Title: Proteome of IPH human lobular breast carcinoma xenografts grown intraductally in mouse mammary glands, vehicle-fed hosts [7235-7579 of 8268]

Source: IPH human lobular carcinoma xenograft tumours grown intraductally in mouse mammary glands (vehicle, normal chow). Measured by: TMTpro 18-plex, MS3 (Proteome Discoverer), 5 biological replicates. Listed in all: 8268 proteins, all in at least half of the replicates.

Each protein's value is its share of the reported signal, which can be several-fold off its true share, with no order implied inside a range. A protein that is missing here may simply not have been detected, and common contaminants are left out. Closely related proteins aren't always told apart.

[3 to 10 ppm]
Acaa1b from Mus musculus; ACAD11 from Homo sapiens; Acot1 from Mus musculus; Actr1b from Mus musculus; ADGRL2 from Homo sapiens; Ago3 from Mus musculus; AKAP17A from Homo sapiens; ALDH1B1 from Homo sapiens; ALKBH4 from Homo sapiens; Alkbh5 from Mus musculus; Ampd1 from Mus musculus.
Ankmy2 from Mus musculus; ANKRD13A from Homo sapiens; AP1G2 from Homo sapiens; Ap3m1 from Mus musculus; Apoo from Mus musculus; App from Mus musculus; Appl2 from Mus musculus; Arfgap2 from Mus musculus; ARHGAP32 from Homo sapiens; Arl3 from Mus musculus; ARVCF from Homo sapiens.
ATL1 from Homo sapiens; ATP5MF from Homo sapiens; Atp5mf from Mus musculus; ATXN3 from Homo sapiens; Bcl2l11 from Mus musculus; Bloc1s2 from Mus musculus; Bloc1s5 from Mus musculus; Bola3 from Mus musculus; Bop1 from Mus musculus; Brd8 from Mus musculus; BTBD2 from Homo sapiens.
C11orf52 from Homo sapiens; C8g from Mus musculus; Cacna1s from Mus musculus; CADPS from Homo sapiens; Carnmt1 from Mus musculus; CASP2 from Homo sapiens; Ccar1 from Mus musculus; CCDC43 from Homo sapiens; Ccny from Mus musculus; Cd151 from Mus musculus; Cd248 from Mus musculus.
CDC42EP3 from Homo sapiens; CDK6 from Homo sapiens; CDKN2C from Homo sapiens; CDR2 from Homo sapiens; CENPC from Homo sapiens; CERS2 from Homo sapiens; CFAP410 from Homo sapiens; CGNL1 from Homo sapiens; CHAC2 from Homo sapiens; CHCHD6 from Homo sapiens; Chd4 from Mus musculus.
CHKB from Homo sapiens; Chordc1 from Mus musculus; CLEC3B from Homo sapiens; CLSTN2 from Homo sapiens; Cmtr1 from Mus musculus; Cnot3 from Mus musculus; CNOT4 from Homo sapiens; Coa3 from Mus musculus; COA7 from Homo sapiens; Col2a1 from Mus musculus; Cope from Mus musculus.
Cops8 from Mus musculus; COX20 from Homo sapiens; Cpe from Mus musculus; Cpeb3 from Mus musculus; Crbn from Mus musculus; CRIPT from Homo sapiens; CSAD from Homo sapiens; Csrp3 from Mus musculus; Cstf2 from Mus musculus; Cul5 from Mus musculus; Cyfip1 from Mus musculus.
Dap from Mus musculus; DDX20 from Homo sapiens; Derl1 from Mus musculus; DHRS11 from Homo sapiens; Dhx58 from Mus musculus; Dnajc2 from Mus musculus; DNAJC30 from Homo sapiens; DNLZ from Homo sapiens; DNM3 from Homo sapiens; DPM3 from Homo sapiens; DSCC1 from Homo sapiens.
Dynlrb1 from Mus musculus; Echdc2 from Mus musculus; Egfr from Mus musculus; Elmo1 from Mus musculus; Elob from Mus musculus; ENO3 from Homo sapiens; Enpp4 from Mus musculus; EOLA1 from Homo sapiens; Ergic1 from Mus musculus; ERGIC1 from Homo sapiens; ERO1B from Homo sapiens.
ETNK1 from Homo sapiens; F13b from Mus musculus; FBXO22 from Homo sapiens; Fbxw11 from Mus musculus; FBXW8 from Homo sapiens; FHIP2A from Homo sapiens; FLAD1 from Homo sapiens; Flad1 from Mus musculus; FRA10AC1 from Homo sapiens; Gaa from Mus musculus; Galns from Mus musculus.
GALNT10 from Homo sapiens; Galnt4 from Mus musculus; GAR1 from Homo sapiens; Glg1 from Mus musculus; Glipr2 from Mus musculus; Gmpr2 from Mus musculus; Gngt2 from Mus musculus; GOLPH3 from Homo sapiens; Gorasp1 from Mus musculus; GPATCH4 from Homo sapiens; GPC1 from Homo sapiens.
GPSM1 from Homo sapiens; GSTM2 from Homo sapiens; Gstt3 from Mus musculus; Gtf2f1 from Mus musculus; GTF2H5 from Homo sapiens; GTF3C5 from Homo sapiens; Gvin1 from Mus musculus; Gys1 from Mus musculus; HAX1 from Homo sapiens; HEXIM2 from Homo sapiens; Hif1an from Mus musculus.
HLA-A from Homo sapiens; HMOX1 from Homo sapiens; Hnrnpd from Mus musculus; Hnrnpm from Mus musculus; Hopx from Mus musculus; Hsp90ab1 from Mus musculus; Hsph1 from Mus musculus; HYKK from Homo sapiens; IFT43 from Homo sapiens; IFT57 from Homo sapiens; Igfbp6 from Mus musculus.
INPP4A from Homo sapiens; INPP5J from Homo sapiens; Ints3 from Mus musculus; INTS8 from Homo sapiens; Ipo5 from Mus musculus; Irf3 from Mus musculus; Itm2b from Mus musculus; Kcmf1 from Mus musculus; KDM3A from Homo sapiens; KHDC4 from Homo sapiens; KIFAP3 from Homo sapiens.
Klhl11 from Mus musculus; Lad1 from Mus musculus; Las1l from Mus musculus; LASP1 from Homo sapiens; Lasp1 from Mus musculus; LLGL1 from Homo sapiens; Lnx1 from Mus musculus; Lpin1 from Mus musculus; LSG1 from Homo sapiens; Ly6d from Mus musculus; Macrod1 from Mus musculus.
Mad2l2 from Mus musculus; Magt1 from Mus musculus; MAN1A2 from Homo sapiens; Man2a1 from Mus musculus; Map6 from Mus musculus; MBD2 from Homo sapiens; MCM4 from Homo sapiens; ME3 from Homo sapiens; MED10 from Homo sapiens; MED22 from Homo sapiens; MEGF9 from Homo sapiens.
Mettl26 from Mus musculus; Mfsd10 from Mus musculus; MFSD8 from Homo sapiens; Mgst1 from Mus musculus; MICAL1 from Homo sapiens; MID1IP1 from Homo sapiens; Mkln1 from Mus musculus; Mlec from Mus musculus; MRGBP from Homo sapiens; Mrgbp from Mus musculus; MRPL10 from Homo sapiens.
Mrpl24 from Mus musculus; Mrpl49 from Mus musculus; MSL1 from Homo sapiens; MTMR10 from Homo sapiens; MTMR2 from Homo sapiens; Mtr from Mus musculus; Mtx1 from Mus musculus; Myef2 from Mus musculus; Myh1 from Mus musculus; Myh10 from Mus musculus; MYH7 from Homo sapiens.
Myl3 from Mus musculus; Mylk2 from Mus musculus; Nceh1 from Mus musculus; Ncf2 from Mus musculus; Negr1 from Mus musculus; NEK1 from Homo sapiens; Nif3l1 from Mus musculus; Nipsnap1 from Mus musculus; Nle1 from Mus musculus; Nmral1 from Mus musculus; NRCAM from Homo sapiens.
NSUN5 from Homo sapiens; Nudt13 from Mus musculus; NUP62 from Homo sapiens; Nup62 from Mus musculus; Nup98 from Mus musculus; OGT from Homo sapiens; Osbp from Mus musculus; Osbpl10 from Mus musculus; Osbpl5 from Mus musculus; Pald1 from Mus musculus; Pcbd2 from Mus musculus.
PCBP3 from Homo sapiens; Pdpr from Mus musculus; PEF1 from Homo sapiens; Pex14 from Mus musculus; PGK2 from Homo sapiens; PHF10 from Homo sapiens; PHLDA3 from Homo sapiens; Phyh from Mus musculus; Pik3r1 from Mus musculus; PIP5K1C from Homo sapiens; PITHD1 from Homo sapiens.
PLBD1 from Homo sapiens; POMGNT2 from Homo sapiens; Ppme1 from Mus musculus; PRAF2 from Homo sapiens; PRIM2 from Homo sapiens; PRKD2 from Homo sapiens; PRMT7 from Homo sapiens; Prodh from Mus musculus; Prss27 from Mus musculus; PSTPIP2 from Homo sapiens; Pura from Mus musculus.
PWP1 from Homo sapiens; RAB34 from Homo sapiens; Rab5c from Mus musculus; RABGAP1L from Homo sapiens; RAD1 from Homo sapiens; Rad21 from Mus musculus; RAF1 from Homo sapiens; Rai14 from Mus musculus; Ralgapb from Mus musculus; RAMACL from Homo sapiens; Rangap1 from Mus musculus.
RAP1GAP2 from Homo sapiens; RBM42 from Homo sapiens; RC3H1 from Homo sapiens; Rdx from Mus musculus; Rerg from Mus musculus; RFX3 from Homo sapiens; Rilpl1 from Mus musculus; Rnf123 from Mus musculus; Rnmt from Mus musculus; Rock1 from Mus musculus; RP9 from Homo sapiens.
RPL27A from Homo sapiens; Rps3 from Mus musculus; Rtcb from Mus musculus; Rtn1 from Mus musculus; Ryr1 from Mus musculus; Samd4b from Mus musculus; Sdc1 from Mus musculus; Sec14l2 from Mus musculus; Septin10 from Mus musculus; SEPTIN5 from Homo sapiens; Serpina10 from Mus musculus.
SERPINI1 from Homo sapiens; SET from Homo sapiens; SH3BP1 from Homo sapiens; Shmt1 from Mus musculus; SHOC2 from Homo sapiens; SHROOM3 from Homo sapiens; Sirpa from Mus musculus; SLC16A2 from Homo sapiens; SLC29A1 from Homo sapiens; SMARCB1 from Homo sapiens; Smarcc2 from Mus musculus.
SMIM7 from Homo sapiens; Smpx from Mus musculus; SNAP29 from Homo sapiens; SNX15 from Homo sapiens; SOX13 from Homo sapiens; Srpk1 from Mus musculus; SS18L2 from Homo sapiens; STX10 from Homo sapiens; Supt6h from Mus musculus; Syne2 from Mus musculus; SZT2 from Homo sapiens.
TAF10 from Homo sapiens; Taf10 from Mus musculus; Tapbpl from Mus musculus; TEAD1 from Homo sapiens; TFAP4 from Homo sapiens; Tfcp2 from Mus musculus; Thsd7a from Mus musculus; Thumpd3 from Mus musculus; Timm50 from Mus musculus; TMEM41A from Homo sapiens; Tmod2 from Mus musculus.
TNRC6C from Homo sapiens; TOMM40L from Homo sapiens; TOR3A from Homo sapiens; Trappc11 from Mus musculus; Trappc2l from Mus musculus; Trnt1 from Mus musculus; Tsc22d3 from Mus musculus; TYSND1 from Homo sapiens; U2AF1 from Homo sapiens; UBE2R2 from Homo sapiens; UBR3 from Homo sapiens.
Ubxn7 from Mus musculus; Uchl1 from Mus musculus; UPF3A from Homo sapiens; Uqcc2 from Mus musculus; USF1 from Homo sapiens; USF2 from Homo sapiens; Usp8 from Mus musculus; Vac14 from Mus musculus; VANGL1 from Homo sapiens; VEZT from Homo sapiens; VMA21 from Homo sapiens.
VPS35L from Homo sapiens; Wbp4 from Mus musculus; Wdr45b from Mus musculus; Wipf1 from Mus musculus; YARS1 from Homo sapiens; Yars1 from Mus musculus; Yy1 from Mus musculus; ZBTB33 from Homo sapiens; ZCCHC9 from Homo sapiens; Zfand1 from Mus musculus; ZFYVE9 from Homo sapiens.
ZNF280D from Homo sapiens; ZNF316 from Homo sapiens; ZNF574 from Homo sapiens; ZNF704 from Homo sapiens.